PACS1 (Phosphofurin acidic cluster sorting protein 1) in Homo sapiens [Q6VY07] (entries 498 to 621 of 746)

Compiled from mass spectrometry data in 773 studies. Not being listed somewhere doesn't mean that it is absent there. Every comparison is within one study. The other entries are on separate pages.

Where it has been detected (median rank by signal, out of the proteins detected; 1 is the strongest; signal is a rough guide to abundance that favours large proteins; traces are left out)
gastric cancer cell lines | #5100 of 7500 (1 study)
Flp-In 293 cells | #5200 of 7700 (1 study)
T-REx-293 cells | #5900 of 8900 (1 study)

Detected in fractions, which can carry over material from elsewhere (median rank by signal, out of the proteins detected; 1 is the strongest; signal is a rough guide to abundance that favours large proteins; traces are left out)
angular gyrus, sarkosyl-insoluble fraction | #250 of 7500 (1 study)
angular gyrus, Sarkosyl-soluble fraction | #360 of 4000 (1 study)
frontal cortex, sarkosyl-insoluble fraction | #490 of 2100 (1 study)
brain, sarkosyl-insoluble fraction | #590 of 2500 (1 study)
cerebral cortex, sarkosyl-insoluble fraction | #530 of 1800 (1 study)
cerebral cortex, synaptoneurosomes | #920 of 5400 (1 study)
fibroblasts, cytosol | #1000 of 6100 (1 study)
fibroblasts, cytosol (Homo sapiens with Murine respirovirus) | #1000 of 5900 (1 study)
fibroblasts, organelles (Homo sapiens with Murine respirovirus) | #1300 of 6700 (1 study)
retinal pigment epithelium, mitochondria-enriched fraction | #1000 of 4100 (1 study)
fibroblasts, organelles | #1300 of 6700 (1 study)
engineered vascular tissue, ECM-enriched extract (guanidine) | #1600 of 7800 (1 study)
iPSC-derived cardiac fibroblast matrix, decellularized extracellular matrix | #1500 of 5700 (1 study)
cerebral cortex, microvessels | #1700 of 6100 (1 study)
Huh7 cells, cytoplasm | #1700 of 5700 (1 study)
engineered vascular tissue, soluble extract | #2100 of 8100 (1 study)

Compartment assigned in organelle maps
nucleus (UniProt gives Golgi) | U2OS cells, CFBE41o- cells
cytosol (UniProt gives Golgi) | SGBS preadipocytes
plasma membrane (UniProt gives Golgi) | iNeurons

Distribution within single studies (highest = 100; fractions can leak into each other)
thyroid cancer cells 100, pleura cancer cell lines 85, kidney cancer cell lines 71, biliary tract cancer cell lines 61, down to bone cancer cell lines 35
MCF7 cells 100, HCC70 cells 81, LCC2 cells 73, HCC1937 cells 73, down to HCC1954 cells 55
MDA-MB-231 cells 100, HCC2157 cells 100, SUM185PE cells 88, MDA-MB-453 cells 82, down to HCC1599 cells 56
hepatic stellate cells 100, Kupffer cells 33, liver sinusoidal endothelial cells 32
foreskin fibroblasts 100, embryoid bodies 43, induced pluripotent stem cells 35
foreskin fibroblasts 100, embryoid bodies 66, embryonic stem cells 45
foreskin fibroblasts 100, embryoid bodies 59, embryonic stem cells 45
ME-1 cells 100, SET-2 cells 81, SD-1 cells 72, Kasumi-1 cells 67, down to THP-1 cells 6
SK-MEL-1 cells 100, SK-MEL-3 cells 79, RPMI-7951 cells 74, G-361 cells 73, down to A375 cells 27
TALL-104 cells 100, COG-LL-394h cells 92, COG-LL-355h cells 86, MHH-CALL-4 cells 65, down to ALL-SIL cells 19
TT cells 100, COR-L24 cells 31, SU.86.86 cells 15, KYSE-270 cells 13
iPSC-derived endothelial cells 100, HUVEC 51, induced pluripotent stem cells 12
fractions of trophectoderm stem cells: extracellular vesicles 100, whole 44
SK-N-AS cells 100, CAL-33 cells 52, Jurkat cells 44, HEK293T cells 21
RPE1 cells 100, HCT116 cells 54, U2OS cells 44, HEK293T cells 32
Hep3B cells 100, SNU-182 cells 64, Huh7 cells 60, SNU-387 cells 45, down to HepG2 cells 26
MCF7 cells 100, NCI-H1975 cells 50, NCI-H2030 cells 40, A431 cells 37, down to K562 cells 20
Panc 10.05 cells 100, HPAC cells 70, AsPC-1 cells 39, MIA PaCa-2 cells 28, down to SW1990 cells 24
A549 cells 100, GAMG cells 93, MCF7 cells 76, RKO cells 68, down to K562 cells 15
MOLM-16 cells 100, K562 cells 43, NOMO-1 cells 19

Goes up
22Rv1 prostate cancer cells vs benign RWPE-1 cells, both in MEM [human 22Rv1 prostate cancer cells vs human RWPE-1 benign prostate epithelial cells]: 2-fold (n=3)
doxycycline-induced EWSR1-FLI1 knockdown vs untreated [human A673 Ewing sarcoma cells with doxycycline-inducible EWSR1-FLI1 shRNA]: 1.7-fold (n=3)
100 µM paraquat (24 h) vs untreated [primary human brain microvascular endothelial cells expanded in culture]: 2.1-fold (n=3)
triple-negative breast tumor vs matched adjacent non-tumor tissue [surgically resected breast tissue from patients with triple-negative breast cancer]: 1.7-fold (n=9)
SARS-CoV-2 infection (24 h) vs mock [human Calu-3 cells]: 1.4-fold (n=3)
day 70 vs day 0 of differentiation [human cerebral organoids derived from stem cells]: 1.8-fold (n=4)
day 120 vs day 0 of differentiation [human cerebral organoids derived from stem cells]: 1.9-fold (n=4)
neurons vs neural progenitor cells [cortical neurons differentiated from human induced pluripotent stem cells vs neural progenitor cells differentiated from human induced pluripotent stem cells]: 3.9-fold (n=6)
cortical organoids (IDMA medium) vs undifferentiated iPSCs [10-week cortical organoids differentiated from human induced pluripotent stem cells vs human induced pluripotent stem cells (UCLiOO017-A-1 line)]: 15-fold (n=3)
cortical organoids (BrainPhys medium) vs undifferentiated iPSCs [10-week cortical organoids differentiated from human induced pluripotent stem cells vs human induced pluripotent stem cells (UCLiOO017-A-1 line)]: 8.6-fold (n=3)
14 days of differentiation (PBS) vs undifferentiated [human neural stem cells differentiated in culture for 14 days vs human neural stem cells in culture]: 1.8-fold (n=3)
embryoid body differentiation vs undifferentiated stem cells [embryoid bodies differentiated from human H9 embryonic stem cells vs human H9 embryonic stem cells]: 1.4-fold (n=3)
doxycycline-induced EWSR1-FLI1 knockdown vs untreated [human EW-7 Ewing sarcoma cells with doxycycline-inducible EWSR1-FLI1 shRNA]: 2.1-fold (n=3)
gefitinib-resistant HCC827/GR vs parental HCC827 [human HCC827 lung adenocarcinoma cells]: 1.9-fold (n=3)
TGFB1 (10 ng/mL, 48 h) vs untreated [human HCCLM3 hepatocellular carcinoma cells]: 2.5-fold (n=3)
HNF4A DNA-binding domain deletion vs wild type, at day 9 [hepatic progenitor cells (day 9 of differentiation) derived from human embryonic stem cells]: 2.3-fold (n=4)
venetoclax-azacitidine resistant subline vs parental [human HL-60 acute myeloid leukemia cells]: quantified only in resistant (n=4)
ionizing radiation-induced senescence vs proliferating cells [human hTERT RPE-1 retinal pigment epithelial cells]: 1.9-fold (n=4)
induced hepatocytes vs iPSCs, both control [induced hepatocytes differentiated from human iPSCs in culture vs human induced pluripotent stem cells]: 2.7-fold (n=5)
Ngn2-induced neurons (18 days) vs hiPSCs [human hiPSC-derived Ngn2-induced neurons vs human hiPSCs]: 5.9-fold (n=2)
day 4 vs day 0 of neuronal differentiation [H9 human embryonic stem cells differentiating into induced neurons by NGN2 induction]: 1.3-fold (n=2)
day 6 vs day 0 of neuronal differentiation [H9 human embryonic stem cells differentiating into induced neurons by NGN2 induction]: 1.6-fold (n=2)
day 8 vs day 0 of neuronal differentiation [H9 human embryonic stem cells differentiating into induced neurons by NGN2 induction]: 2-fold (n=2)
day 10 vs day 0 of neuronal differentiation [H9 human embryonic stem cells differentiating into induced neurons by NGN2 induction]: 2.2-fold (n=2)
day 12 vs day 0 of neuronal differentiation [H9 human embryonic stem cells differentiating into induced neurons by NGN2 induction]: 2.3-fold (n=2)
day 7 of neuronal induction vs undifferentiated iPSCs [human iPSC-derived cells carrying doxycycline-inducible NGN2, cultured feeder-free]: 3.3-fold (n=3)
day 14 of neuronal induction vs undifferentiated iPSCs [human iPSC-derived cells carrying doxycycline-inducible NGN2, cultured feeder-free]: 4.7-fold (n=3)
day 60 vs day 5 of maturation, wild type [human iPSC-derived cardiomyocytes]: 5.8-fold (n=3)
day 60 vs day 5 of maturation, cTnC D65A mutant [human iPSC-derived cardiomyocytes]: 3.4-fold (n=3)
iPSC-derived endothelial cells (day 21) vs undifferentiated iPSCs [human iPSC-derived endothelial cells vs human induced pluripotent stem cells]: 8.3-fold (n=3)
day 17 of differentiation vs day 0 [human induced pluripotent stem cells differentiated into keratinocytes in culture]: 2.1-fold (n=5)
day 7 of neuronal differentiation vs undifferentiated iPSCs [human KOLF2.1J iPSCs differentiated into neurons in culture]: 1.8-fold (n=5)
day 10 of neuronal differentiation vs undifferentiated iPSCs [human KOLF2.1J iPSCs differentiated into neurons in culture]: 3.6-fold (n=5)
day 14 of neuronal differentiation vs undifferentiated iPSCs [human KOLF2.1J iPSCs differentiated into neurons in culture]: 5.3-fold (n=5)
day 21 of neuronal differentiation vs undifferentiated iPSCs [human KOLF2.1J iPSCs differentiated into neurons in culture]: 6.8-fold (n=5)
day 28 of neuronal differentiation vs undifferentiated iPSCs [human KOLF2.1J iPSCs differentiated into neurons in culture]: 8-fold (n=5)
day 11 of differentiation vs day 0 iPSCs [human Ff-I01 iPSCs differentiated into hepatocyte-like cells in 2D culture]: 1.5-fold (n=3)
day 13 of differentiation vs day 0 iPSCs [human Ff-I01 iPSCs differentiated into hepatocyte-like cells in 2D culture]: 1.4-fold (n=3)
day 21 of differentiation vs day 0 iPSCs [human Ff-I01 iPSCs differentiated into hepatocyte-like cells in 2D culture]: 1.4-fold (n=3)
chromophobe renal cell carcinoma tumour vs adjacent healthy kidney tissue [adjacent non-tumour kidney tissue from patients with chromophobe renal cell carcinoma]: quantified only in chRCC tumour (n=10)
lymphocyte-rich hepatocellular carcinoma vs adjacent normal tissue [formalin-fixed paraffin-embedded liver tissue from patients with hepatocellular carcinoma]: 2.6-fold (n=13)
hepatocellular carcinoma tumor vs adjacent non-tumorous liver [immune cell-depleted cell pellets (tumor, hepatocyte and stromal cells) from liver tissue of patients with hepatocellular carcinoma]: 1.7-fold (n=29)
LNCaP prostate cancer cells vs benign RWPE-1 cells, both in MEM [human LNCaP prostate cancer cells vs human RWPE-1 benign prostate epithelial cells]: 3.1-fold (n=3)
10 nM R1881 vs ethanol vehicle [human LNCaP cells grown in charcoal-stripped serum medium]: 3.4-fold (n=3)
day 15 of differentiation vs day 0, wild type [human LUHMES cells differentiated towards neurons in culture]: quantified only in WT day 15 (n=3)
TGF-β1 (10 days) vs untreated [human MCF10A cells]: 1.4-fold (n=2)
long-term estrogen-deprived (LTED) vs parental, both serum-starved and unstimulated [human MCF7 breast cancer cells]: 1.6-fold (n=3)
long-term estrogen-deprived (LTED) cells in their own estrogen-free medium vs parental cells in normal medium [human MCF7 breast cancer cells]: 1.7-fold (n=3)
long-term estrogen deprivation vs parental regular medium [human MCF7 breast cancer cells]: 2.2-fold (n=3)
fulvestrant (15 days) vs untreated [human MCF7 breast cancer cells]: quantified only in fulvestrant (n=3)
palbociclib (7 days) vs DMSO, in serum-containing medium [human MDA-MB-231 breast cancer cells]: 1.5-fold (n=2)
palbociclib (7 days) vs DMSO, serum-free medium for the last 24 h [human MDA-MB-231 breast cancer cells]: 1.3-fold (n=3)
MDA-MB-231 triple-negative breast cancer cells vs non-tumorigenic MCF-10A cells [human MDA-MB-231 breast cancer cells vs human MCF-10A breast epithelial cells]: 3-fold (n=9)
radioresistant vs parental (radiosensitive) [human MDA-MB-231 triple-negative breast cancer cells]: 1.7-fold (n=3)
doxycycline-induced EWSR1-FLI1 knockdown vs untreated [human MHH-ES-1 Ewing sarcoma cells with doxycycline-inducible EWSR1-FLI1 shRNA]: 1.6-fold (n=3)
RMC-7977 (168 h) vs DMSO [human PANC-1 pancreatic cancer cells]: 1.7-fold (n=3)
PC3 prostate cancer cells vs benign RWPE-1 cells, both in MEM [human PC3 prostate cancer cells vs human RWPE-1 benign prostate epithelial cells]: 2.8-fold (n=3)
doxycycline-induced EWSR1-FLI1 knockdown vs untreated [human RD-ES Ewing sarcoma cells with doxycycline-inducible EWSR1-FLI1 shRNA]: 1.7-fold (n=3)
day 3 vs day 0 of neuronal induction, 2D culture [human ReNcell neural stem cells differentiated into neurons]: 1.4-fold (n=2)
day 8 vs day 0 of neuronal induction, 2D culture [human ReNcell neural stem cells differentiated into neurons]: 1.8-fold (n=2)
day 18 vs day 0 of neuronal induction, 2D culture [human ReNcell neural stem cells differentiated into neurons]: 1.8-fold (n=2)
day 3 vs day 0 of neuronal induction, 3D culture [human ReNcell neural stem cells differentiated into neurons]: 1.3-fold (n=2); this study has 2 more such comparisons
palbociclib 6 days vs 2 days [human RPE1 cells arrested in G1 with palbociclib]: 1.4-fold (n=3)
retinoic acid (7 days) vs vehicle [human SH-SY5Y neuroblastoma cells]: quantified only in RA 7 d (n=3)
FT671 vs DMSO, undifferentiated [human SH-SY5Y neuroblastoma cells]: 1.5-fold (n=3)
retinoic acid in 10% FBS for 6 days vs undifferentiated [human SH-SY5Y neuroblastoma cells]: 1.6-fold (n=3)
retinoic acid then retinoic acid plus TPA in 10% FBS for 6 days vs undifferentiated [human SH-SY5Y neuroblastoma cells]: 2.9-fold (n=3)
retinoic acid then retinoic acid plus TPA in 3% FBS for 6 days vs undifferentiated [human SH-SY5Y neuroblastoma cells]: 2.3-fold (n=3)
periprosthetic joint infection vs non-infectious arthroplasty failure [sonicate fluid from arthroplasty components removed at revision surgery from people]: 1.9-fold (n=24)
hypoxia vs normoxia, both at pH 7.4 [human SW1222 colorectal cancer cells]: 1.5-fold (n=3)
Pladienolide B (1.5 nM, 48 h) vs untreated [human SW620 colorectal adenocarcinoma cells]: 1.3-fold (n=3)
PMA-differentiated M0 macrophages vs undifferentiated THP-1 monocytes [PMA-differentiated human THP-1 macrophages vs human THP-1 cells]: 2.3-fold (n=3)
2% DMSO vs N2B27 medium without DMSO [human naive pluripotent stem cells differentiated in 2D culture toward trophectoderm]: 2.1-fold
DON plus prostratin vs untreated [human U937 promonocytic cells]: 1.4-fold (n=3)
1 nM R1881 for 14 h vs DMSO [human VCaP prostate cancer cells after 2 days in hormone-deprived medium]: 1.6-fold (n=3)
1 nM R1881 for 28 h vs DMSO [human VCaP prostate cancer cells after 2 days in hormone-deprived medium]: 1.6-fold (n=3)

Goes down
gemcitabine (20 nM, 24 h) vs untreated [human A375 melanoma cells]: 1.5-fold (n=3)
dexamethasone (1 µM, 48 h) vs untreated [human A549 lung adenocarcinoma cells]: 1.6-fold (n=4)
EBV infection (2 days) vs uninfected [primary B cells isolated from human peripheral blood and cultured]: 1.8-fold (n=3)
EBV infection (4 days) vs uninfected [primary B cells isolated from human peripheral blood and cultured]: 2.9-fold (n=3)
EBV infection (7 days) vs uninfected [primary B cells isolated from human peripheral blood and cultured]: 3.1-fold (n=3)